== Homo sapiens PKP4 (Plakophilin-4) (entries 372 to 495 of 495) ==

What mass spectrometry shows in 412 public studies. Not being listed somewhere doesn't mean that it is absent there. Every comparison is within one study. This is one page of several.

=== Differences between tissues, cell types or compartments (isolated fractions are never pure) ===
- 30,000 g pellet vs 10,000 g pellet, in extracellular vesicles from conditioned medium of human Jurkat cells: 1.8× higher (n=3)
- 100,000 g pellet vs 10,000 g pellet, in extracellular vesicles from conditioned medium of human Jurkat cells: 2.7× higher (n=3)
- liver sinusoidal endothelial cells vs hepatocytes, in Homo sapiens: 7.8× lower (n=3)
- MoVes vs small EVs, in extracellular vesicles from human MDA-MB-231 breast cancer cells: 3.1× lower (n=3)
- nucleus vs whole cell input, in human neural stem cells: 2× higher (n=4)
- nucleus vs cytosol, in human neural stem cells: 2.6× higher (n=4)
- RKO cells vs iPSCs, in Homo sapiens: 1.5× lower (n=3)

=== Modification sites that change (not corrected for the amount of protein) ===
- S1016 phosphorylation (Q99569): 10% serum (10 min) vs untreated, in human DLD-1 cells: 6.3× higher (n=4)
- S106 phosphorylation (Q99569): 10% serum (10 min) vs untreated, in human HaCaT cells: 7.1× higher (n=4)
- S1100 phosphorylation (Q99569): 10% serum (10 min) vs untreated, in human cardiac myocytes (HCM) in culture: 1.7× lower (n=4)
- S132 phosphorylation (Q99569): 10% serum (10 min) vs untreated, in human HepG2 cells: 14× higher (n=4)
- S139 phosphorylation (Q99569): cisplatin for 24 h vs untreated, V5-CT45 cells, in human OVCAR5 ovarian cancer cells: 3.2× higher (n=4)
- S179 phosphorylation (Q99569): 10% serum (10 min) vs untreated, in human BT-474 cells: 2.3× lower (n=4)
- S214 phosphorylation (Q99569): 10% serum (10 min) vs untreated, in human DLD-1 cells: 20× lower (n=4)
- S214 phosphorylation (Q99569): vvDD-IL2 vaccinia virus infection vs mock, in human PANC-1 pancreatic carcinoma cells: 1.5× higher (n=4)
- S221 phosphorylation (Q99569): 10% serum (10 min) vs untreated, in human HaCaT cells: 2.1× lower (n=4)
- S221 phosphorylation (Q99569): vvDD-IL2 vaccinia virus infection vs mock, in human PANC-1 pancreatic carcinoma cells: 1.3× lower (n=4)
- S221 phosphorylation (Q99569): DYRK1A(WT)-SFB overexpression vs parental, in human RPE-1 retinal pigment epithelial cells: 2.9× higher (n=4)
- S221 phosphorylation (Q99569): kinase-dead DYRK1A(K188R)-SFB vs wild-type DYRK1A-SFB overexpression, in human RPE-1 retinal pigment epithelial cells: 3.7× lower (n=4)
- S221 phosphorylation (Q99569): LB-100 (4 µM, 12 h) vs untreated, in human SW-480 colorectal adenocarcinoma cells: 1.7× lower (n=4)
- S231 phosphorylation (Q99569): 10% serum (10 min) vs untreated, in human cardiac myocytes (HCM) in culture: 6.7× lower (n=4)
- S231 phosphorylation (Q99569): MRTX1257 (72 h) vs DMSO, in human NCI-H358 lung cancer cells: 1.4× higher (n=4)
- S231 phosphorylation (Q99569): LB-100 (4 µM, 12 h) vs untreated, in human SW-480 colorectal adenocarcinoma cells: 1.9× lower (n=4)
- S233 phosphorylation (Q99569): 10% serum (10 min) vs untreated, in human cardiac myocytes (HCM) in culture: 150× lower (n=4)
- S236 phosphorylation (Q99569): cisplatin for 24 h vs untreated, V5-CT45 cells, in human OVCAR5 ovarian cancer cells: 3.5× higher (n=4)
- S247 phosphorylation (Q99569): 10% serum (10 min) vs untreated, in human cardiac myocytes (HCM) in culture: 3× lower (n=4)
- S273 phosphorylation (Q99569): 24 h after ionizing irradiation vs not irradiated, scrambled shRNA, in human ACHN kidney cancer cells with scrambled shRNA: 31× lower (n=4)
- S273 phosphorylation (Q99569): 10% serum (10 min) vs untreated, in human HaCaT cells: 1.7× lower (n=4)
- S273 phosphorylation (Q99569): Salmonella infection (30 min) vs uninfected, in human HCT116 cells: 1.6× lower (n=3)
- S273 phosphorylation (Q99569): monkeypox virus infection (24 h) vs mock, in human foreskin fibroblast HFF-1 cells: 2.2× lower (n=5)
- S273 phosphorylation (Q99569): cisplatin for 24 h vs untreated, V5 control cells, in human OVCAR5 ovarian cancer cells: 3.7× higher (n=4)
- S273 phosphorylation (Q99569): DYRK1B-SFB overexpression (doxycycline, 36 h) vs DYRK1B control line, in human RPE1 epithelial cells: 1.5× higher (n=2)
- S273 phosphorylation (Q99569): 10 µM L41 (72 h) vs untreated, in human U251 glioblastoma cells: 1.7× lower (n=4)
- S273 phosphorylation (Q99569): 10 µM ALGERNON (72 h) vs untreated, in human U251 glioblastoma cells: 1.5× lower (n=4)
- S273 and/or S281 phosphorylation (Q99569): CT45 siRNA vs control siRNA, untreated, in human 59M ovarian cancer cells: 1.8× higher (n=4)
- S273 and/or S281 phosphorylation (Q99569): CT45 siRNA vs control siRNA, carboplatin, in human 59M ovarian cancer cells: quantified only in siCtrl carboplatin (n=4)
- S281 phosphorylation (Q99569): okadaic acid vs untreated, in human retinal pigment epithelial cells: 1.4× lower (n=3)
- S281 phosphorylation (Q99569): 8 days vs 0 min of differentiation, in human pluripotent stem cells differentiating into cerebral organoids: 1.5× higher (n=4)
- S281 phosphorylation (Q99569): 10 µM ALGERNON (72 h) vs untreated, in human U251 glioblastoma cells: 7.6× lower (n=4)
- S290 phosphorylation (Q99569): vvDD-IL2 vaccinia virus infection vs mock, in human PANC-1 pancreatic carcinoma cells: 1.5× higher (n=4)
- S290 phosphorylation (Q99569): DYRK1B-SFB overexpression (doxycycline, 36 h) vs DYRK1B control line, in human RPE1 epithelial cells: 1.9× higher (n=2)
- S290 phosphorylation (Q99569): 4 days vs 0 min of differentiation, in human pluripotent stem cells differentiating into cerebral organoids: 1.8× higher (n=4)
- S290 phosphorylation (Q99569): 8 days vs 0 min of differentiation, in human pluripotent stem cells differentiating into cerebral organoids: 2.8× higher (n=4)
- S314 phosphorylation (Q99569): RICTOR shRNA vs scrambled shRNA, both not irradiated, in human ACHN kidney cancer cells with RICTOR shRNA vs human ACHN kidney cancer cells with scrambled shRNA: 1.8× higher (n=4)
- S314 phosphorylation (Q99569): DYRK1B-SFB overexpression (doxycycline, 36 h) vs DYRK1B control line, in human RPE1 epithelial cells: 2.8× higher (n=2)
- S314 phosphorylation (Q99569): DYRK1A(WT)-SFB overexpression vs parental, in human RPE-1 retinal pigment epithelial cells: 1.9× higher (n=4)
- S314 phosphorylation (Q99569): kinase-dead DYRK1A(K188R)-SFB vs wild-type DYRK1A-SFB overexpression, in human RPE-1 retinal pigment epithelial cells: 2.7× lower (n=4)
- S314 phosphorylation (Q99569): 2 µM rosiglitazone vs solvent control, in differentiated human SGBS adipocytes at day 12: 4.4× lower (n=4)
- S314 phosphorylation (Q99569): 8 days vs 0 min of differentiation, in human pluripotent stem cells differentiating into cerebral organoids: 1.4× higher (n=4)
- S327 phosphorylation (Q99569): cisplatin for 24 h vs untreated, V5-CT45 cells, in human OVCAR5 ovarian cancer cells: quantified only in CT45 cisplatin 24h (n=4)
- S327 phosphorylation (Q99569): DYRK1B-SFB overexpression (doxycycline, 36 h) vs DYRK1B control line, in human RPE1 epithelial cells: 1.9× higher (n=2)
- S336 phosphorylation (Q99569): 8 days vs 0 min of differentiation, in human pluripotent stem cells differentiating into cerebral organoids: 1.5× higher (n=4)
- S337 phosphorylation (Q99569): RICTOR shRNA vs scrambled shRNA, both not irradiated, in human ACHN kidney cancer cells with RICTOR shRNA vs human ACHN kidney cancer cells with scrambled shRNA: 2.5× higher (n=4)
- S337 phosphorylation (Q99569): CRP-XL (10 µg/ml, 5 min) vs resting, in washed blood platelets from healthy adult volunteers: 1.4× lower (n=5)
- S337 phosphorylation (Q99569): LB-100 (4 µM, 12 h) vs untreated, in human SW-480 colorectal adenocarcinoma cells: 1.9× lower (n=4)
- S395 phosphorylation (Q99569): 10% serum (10 min) vs untreated, in human cardiac myocytes (HCM) in culture: 5.3× higher (n=4)
- S395 phosphorylation (Q99569): 10% serum (10 min) vs untreated, in human ML-1 cells: 5.1× higher (n=4)
- S403 phosphorylation (Q99569): RICTOR shRNA vs scrambled shRNA, both not irradiated, in human ACHN kidney cancer cells with RICTOR shRNA vs human ACHN kidney cancer cells with scrambled shRNA: 17× higher (n=4)
- S406 phosphorylation (Q99569): RICTOR shRNA vs scrambled shRNA, both not irradiated, in human ACHN kidney cancer cells with RICTOR shRNA vs human ACHN kidney cancer cells with scrambled shRNA: 7.6× higher (n=4)
- S406 phosphorylation (Q99569): RICTOR shRNA vs scrambled shRNA, both after ionizing irradiation, in human ACHN kidney cancer cells with RICTOR shRNA vs human ACHN kidney cancer cells with scrambled shRNA: 17× higher (n=4)
- S406 phosphorylation (Q99569): 10% serum (10 min) vs untreated, in human DLD-1 cells: 1.9× higher (n=4)
- S406 phosphorylation (Q99569): Salmonella infection (30 min) vs uninfected, in human HCT116 cells: 2.4× higher (n=3)
- S406 phosphorylation (Q99569): Salmonella infection (2 h) vs uninfected, in human HCT116 cells: 2.2× higher (n=3)
- S406 phosphorylation (Q99569): 8 days vs 0 min of differentiation, in human pluripotent stem cells differentiating into cerebral organoids: 1.6× higher (n=4)
- S422 phosphorylation (Q99569): 10% serum (10 min) vs untreated, in human cardiac myocytes (HCM) in culture: 7.7× higher (n=4)
- S422 phosphorylation (Q99569): 10% serum (10 min) vs untreated, in human DLD-1 cells: 4.8× higher (n=4)
- S438 phosphorylation (Q99569): hypoxia and glucose deprivation vs normoxia and glucose-replete, in human 5637 bladder cancer cells: 2.6× higher (n=3)
- S447 phosphorylation (Q99569): 10% serum (10 min) vs untreated, in human BT-474 cells: 1.5× lower (n=4)
- S447 phosphorylation (Q99569): 10% serum (10 min) vs untreated, in human DLD-1 cells: 1.7× higher (n=4)
- S447 phosphorylation (Q99569): Salmonella infection (30 min) vs uninfected, in human HCT116 cells: 1.9× higher (n=3)
- S447 phosphorylation (Q99569): Salmonella infection (2 h) vs uninfected, in human HCT116 cells: 1.5× higher (n=3)
- S447 phosphorylation (Q99569): DYRK1B-SFB overexpression (doxycycline, 36 h) vs DYRK1B control line, in human RPE1 epithelial cells: 1.9× higher (n=2)
- S447 phosphorylation (Q99569): 1Ins analog (10 nM, 15 min) vs unstimulated, in human SH-SY5Y neuroblastoma cells, serum-starved for 4 h: quantified only in 1Ins analog (n=6)
- S447 phosphorylation (Q99569): 4 days vs 0 min of differentiation, in human pluripotent stem cells differentiating into cerebral organoids: 2.2× higher (n=4)
- S447 phosphorylation (Q99569): 8 days vs 0 min of differentiation, in human pluripotent stem cells differentiating into cerebral organoids: 4.6× higher (n=4)
- S510 phosphorylation (Q99569): 10% serum (10 min) vs untreated, in human cardiac myocytes (HCM) in culture: 16× higher (n=4)
- S510 phosphorylation (Q99569): 10% serum (10 min) vs untreated, in human ML-1 cells: 3.1× higher (n=4)
- S512 phosphorylation (Q99569): 10% serum (10 min) vs untreated, in human cardiac myocytes (HCM) in culture: 4× lower (n=4)
- S512 phosphorylation (Q99569): cisplatin for 24 h vs untreated, V5 control cells, in human OVCAR5 ovarian cancer cells: 2.7× higher (n=4)
- S512 phosphorylation (Q99569): cisplatin for 24 h vs untreated, V5-CT45 cells, in human OVCAR5 ovarian cancer cells: 3.8× higher (n=4)
- S512 phosphorylation (Q99569): 4 days vs 0 min of differentiation, in human pluripotent stem cells differentiating into cerebral organoids: 1.8× higher (n=4)
- S512 phosphorylation (Q99569): 8 days vs 0 min of differentiation, in human pluripotent stem cells differentiating into cerebral organoids: 1.5× higher (n=4)
- S512 phosphorylation (Q99569): 10 µM ALGERNON (72 h) vs untreated, in human U251 glioblastoma cells: 1.6× lower (n=4)
- S515 phosphorylation (Q99569): 10% serum (10 min) vs untreated, in human ML-1 cells: 3.4× higher (n=4)
- S515 phosphorylation (Q99569): cisplatin for 24 h vs untreated, V5-CT45 cells, in human OVCAR5 ovarian cancer cells: 4.4× higher (n=4)
- S515 phosphorylation (Q99569): 10 µM ALGERNON (72 h) vs untreated, in human U251 glioblastoma cells: 1.6× lower (n=4)
- S75 phosphorylation (Q99569): DYRK1A(WT)-SFB overexpression vs parental, in human RPE-1 retinal pigment epithelial cells: 2.3× higher (n=4)
- S75 phosphorylation (Q99569): kinase-dead DYRK1A(K188R)-SFB vs wild-type DYRK1A-SFB overexpression, in human RPE-1 retinal pigment epithelial cells: 2.8× lower (n=4)
- S75 phosphorylation (Q99569): LB-100 (4 µM, 12 h) vs untreated, in human SW-480 colorectal adenocarcinoma cells: 2× lower (n=4)
- S775 phosphorylation (A0A0D9SF60): lapatinib (24 h) vs DMSO, in human OE19 oesophageal adenocarcinoma cells: 2× higher (n=3)
- S776 phosphorylation (Q99569): SARS-CoV-2 infection (24 h) vs mock, in human A549-ACE2 cells: 1.6× lower (n=3)
- S776 phosphorylation (Q99569): cisplatin for 24 h vs untreated, V5 control cells, in human OVCAR5 ovarian cancer cells: 1.7× lower (n=4)
- S776 phosphorylation (Q99569): cisplatin for 24 h vs untreated, V5-CT45 cells, in human OVCAR5 ovarian cancer cells: 2.5× lower (n=4)
- S776 phosphorylation (Q99569): 10 µM L41 (72 h) vs untreated, in human U251 glioblastoma cells: 1.9× lower (n=4)
- S776 phosphorylation (Q99569): 10 µM ALGERNON (72 h) vs untreated, in human U251 glioblastoma cells: 2.2× lower (n=4)
- T1013 phosphorylation (Q99569): vvDD-IL2 vaccinia virus infection vs mock, in human PANC-1 pancreatic carcinoma cells: 2.1× higher (n=4)
- T1017 phosphorylation (Q99569): 10% serum (10 min) vs untreated, in human HaCaT cells: 1.9× higher (n=4)
- T1017 phosphorylation (Q99569): 10% serum (10 min) vs untreated, in human MIA PaCa-2 cells: 1.6× higher (n=4)
- T1174 phosphorylation (Q99569): 10% serum (10 min) vs untreated, in human HaCaT cells: 5.5× higher (n=4)
- T283 phosphorylation (Q99569): 24 h after ionizing irradiation vs not irradiated, scrambled shRNA, in human ACHN kidney cancer cells with scrambled shRNA: 31× lower (n=4)
- T412 phosphorylation (Q99569): 10% serum (10 min) vs untreated, in human BT-474 cells: 2.3× higher (n=4)
- T412 phosphorylation (Q99569): Salmonella infection (30 min) vs uninfected, in human HCT116 cells: 6.3× higher (n=3)
- T412 phosphorylation (Q99569): Salmonella infection (2 h) vs uninfected, in human HCT116 cells: 5× higher (n=3)
- T445 phosphorylation (Q99569): 4 days vs 0 min of differentiation, in human pluripotent stem cells differentiating into cerebral organoids: 1.7× higher (n=4)
- T445 phosphorylation (Q99569): 8 days vs 0 min of differentiation, in human pluripotent stem cells differentiating into cerebral organoids: 3.8× higher (n=4)
- Y1094 phosphorylation (Q99569): 10% serum (10 min) vs untreated, in human ML-1 cells: 19× lower (n=4)
- Y114 phosphotyrosine (Q99569): ETC-159 (56 h) vs vehicle, in orthotopic xenograft tumours of human HPAF-II pancreatic cancer cells in NSG mice: quantified only in vehicle (n=5)
- Y1156 phosphorylation (Q99569): regorafenib, selumetinib, vemurafenib and GDC-0994 combination vs vehicle, in human SW620 colorectal carcinoma cells: 2.6× lower (n=2)
- Y1168 phosphorylation (Q99569): 10% serum (10 min) vs untreated, in human BT-474 cells: 2.3× lower (n=4)
- Y1168 phosphorylation (Q99569): 10% serum (10 min) vs untreated, in human HaCaT cells: 2× lower (n=4)
- Y1168 phosphorylation (Q99569): 10% serum (10 min) vs untreated, in human MIA PaCa-2 cells: 2.4× lower (n=4)
- Y1168 phosphorylation (Q99569): 10% serum (10 min) vs untreated, in human ML-1 cells: 4.2× lower (n=4)
- Y1168 phosphorylation (Q99569): regorafenib, selumetinib, vemurafenib and GDC-0994 combination vs vehicle, in human SW620 colorectal carcinoma cells: 3× lower (n=2)
- Y224 phosphorylation (Q99569): 10% serum (10 min) vs untreated, in human cardiac myocytes (HCM) in culture: 4.4× lower (n=4)
- Y275 phosphorylation (Q99569): DYRK1A(WT)-SFB overexpression vs parental, in human RPE-1 retinal pigment epithelial cells: 2× higher (n=4)
- Y275 phosphorylation (Q99569): kinase-dead DYRK1A(K188R)-SFB vs wild-type DYRK1A-SFB overexpression, in human RPE-1 retinal pigment epithelial cells: 3× lower (n=4)
- Y372 phosphorylation (Q99569): 10% serum (10 min) vs untreated, in human BT-474 cells: 51× lower (n=4)
- Y390 phosphorylation (Q99569): regorafenib, selumetinib, vemurafenib and GDC-0994 combination vs vehicle, in human SW620 colorectal carcinoma cells: 2.2× lower (n=2)
- Y420 phosphorylation (Q99569): regorafenib, selumetinib, vemurafenib and GDC-0994 combination vs vehicle, in human SW620 colorectal carcinoma cells: 1.5× lower (n=2)
- Y421 phosphorylation (Q99569): imatinib vs untreated in K562, in human K562 chronic myeloid leukemia cells and their imatinib-resistant derivative ImR: 3.9× lower (n=4)
- Y443 phosphorylation (Q99569): 10% serum (10 min) vs untreated, in human MIA PaCa-2 cells: 9.4× lower (n=4)
- Y469 phosphorylation (A0A0D9SF60): Src expression vs mock, in human SW620 colon cancer cells transduced with retroviral vectors: 8.9× lower (n=2)
- Y470 phosphorylation (Q99569): regorafenib, vemurafenib and GDC-0994 combination vs vehicle, in human HCT116 colorectal carcinoma cells: 4.7× lower (n=2)
- Y470 phosphorylation (Q99569): regorafenib, selumetinib, vemurafenib and GDC-0994 combination vs vehicle, in human SW620 colorectal carcinoma cells: 3.6× lower (n=2)